# GIS2 Zinc finger protein GIS2, Saccharomyces cerevisiae [P53849]

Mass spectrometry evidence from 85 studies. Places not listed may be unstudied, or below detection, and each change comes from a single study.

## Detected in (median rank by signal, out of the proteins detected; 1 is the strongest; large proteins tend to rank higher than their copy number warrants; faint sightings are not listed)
  colonies; rank 550 of 2500 (1 study)
  meiotic cells; rank 570 of 2600 (1 study)
  cultured cells; rank 670 of 3200 (72 studies, middle half 400 to 1100)

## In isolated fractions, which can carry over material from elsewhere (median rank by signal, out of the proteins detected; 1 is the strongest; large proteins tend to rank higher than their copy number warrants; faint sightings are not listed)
  cultured cells, cytosol; rank 370 of 2600 (1 study)
  cultured cells, 1,000 g pellet; rank 460 of 3900 (1 study)
  cultured cells, chromatin; rank 470 of 4000 (1 study)
  cultured cells, nucleus; rank 480 of 3400 (2 studies, 440 to 520)
  cultured cells, 24,000 g pellet; rank 500 of 3400 (1 study)
  cultured cells, 12,000 g pellet; rank 540 of 3600 (1 study)
  cultured cells, 3,000 g pellet; rank 630 of 3900 (1 study)
  cultured cells, insoluble fraction; rank 550 of 2800 (1 study)
  cultured cells, 6,000 g pellet; rank 730 of 4000 (1 study)
  cultured cells, 78,000 g pellet; rank 710 of 2800 (1 study)
  cultured cells, soluble fraction; rank 720 of 2700 (1 study)
  cultured cells, crude membranes; rank 990 of 3500 (1 study)
  cultured cells, mitochondria; rank 1100 of 4100 (1 study)

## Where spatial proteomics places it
  cytosol; yeast cells

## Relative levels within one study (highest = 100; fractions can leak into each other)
  fractions of cultured cells: whole 100, crude membranes 56, ER membranes, Rtn1 immunoisolation 9, carbonate-washed membranes 5
  fractions of cultured cells: 30 kDa filter retentate 100, 50 kDa filter retentate 58, 100 kDa filter retentate 27
  fractions of cultured cells: 1,000 g pellet 100, cytosol 100, 3,000 g pellet 67, 12,000 g pellet 57, down to 78,000 g pellet 26

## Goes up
  oleate vs glucose as carbon source — whole cells of Saccharomyces cerevisiae strain BY4741 — 5.4x (n=4)
  prior heat shock vs no heat shock, 1 h glucose starvation — haploid Saccharomyces cerevisiae cells grown in SCD medium — 2.9x (n=4)

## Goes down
  tunicamycin (4 h) vs untreated — wild-type Saccharomyces cerevisiae cells grown in SCD medium — 1.7x (n=4)
  tunicamycin (4 h) vs untreated, in rpn4 deletion cells — wild-type Saccharomyces cerevisiae cells grown in SCD medium — 1.7x (n=4)
  42 °C for 30 min vs 25 °C — soluble fraction of Saccharomyces cerevisiae cultures — 2.5x (n=6)
  41°C for 4 h vs 25°C, in wild-type — Saccharomyces cerevisiae BY4741 cells grown in YPD — 2.3x (n=3)
  atg13 deletion vs wild type, both under nitrogen starvation — Saccharomyces cerevisiae W303-derived yeast cells — 1.5x (n=3)
  atg13 pho81 double deletion vs wild type, both under nitrogen starvation — Saccharomyces cerevisiae W303-derived yeast cells — 1.7x (n=3)
  ethanol vs glucose as carbon source, wild type — Saccharomyces cerevisiae cells — 2.1x (n=4)

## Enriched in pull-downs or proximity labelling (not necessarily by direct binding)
  UV-crosslinked photoreactive cholesterol pull-down vs non-crosslinked control — cytosol fraction of Saccharomyces cerevisiae enriched for sterol-binding proteins, captured with photoreactive clickable cholesterol — 2.5x (n=4)
  Lsm1-TAP pull-down vs total extract — TAP-tag purifications from Saccharomyces cerevisiae cells vs total protein extract of Saccharomyces cerevisiae cells — 140x (n=3)
  Lsm7-TAP pull-down vs total extract — TAP-tag purifications from Saccharomyces cerevisiae cells vs total protein extract of Saccharomyces cerevisiae cells — 910x (n=3)
  Pab1-TAP pull-down vs total extract — TAP-tag purifications from Saccharomyces cerevisiae cells vs total protein extract of Saccharomyces cerevisiae cells — 34x (n=3)
  Pat1-TAP pull-down vs total extract — TAP-tag purifications from Saccharomyces cerevisiae cells vs total protein extract of Saccharomyces cerevisiae cells — 96x (n=3)
  His-Hsc82 pull-down vs untagged strain pull-down — cobalt-affinity pull-downs from UV-irradiated Saccharomyces cerevisiae W303 cells — quantified only in His-Hsc82 WT (n=3)

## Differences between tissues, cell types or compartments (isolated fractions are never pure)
  Elo3-isolated ER membranes vs whole cell lysate — Saccharomyces cerevisiae cells expressing Elo3 bait grown in SCD complete medium — 8.7x lower (n=3)
  Rtn1-isolated ER membranes vs whole cell lysate — Saccharomyces cerevisiae cells expressing Rtn1 bait grown in SCD complete medium — 6.3x lower (n=3)

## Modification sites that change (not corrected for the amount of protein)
  S114 phosphorylation (P53849): rapamycin for 1 h vs untreated, in npr1 deletion cells — Saccharomyces cerevisiae cells grown in synthetic dextrose complete medium — 2.5x lower (n=3)
  S114 phosphorylation (P53849): nitrogen starvation vs exponential growth, wild type — Saccharomyces cerevisiae wild-type cells grown in synthetic dextrose complete medium — 1.6x lower (n=6)
  S93 phosphorylation (P53849): nitrogen starvation vs exponential growth, wild type — Saccharomyces cerevisiae wild-type cells grown in synthetic dextrose complete medium — 1.6x lower (n=6)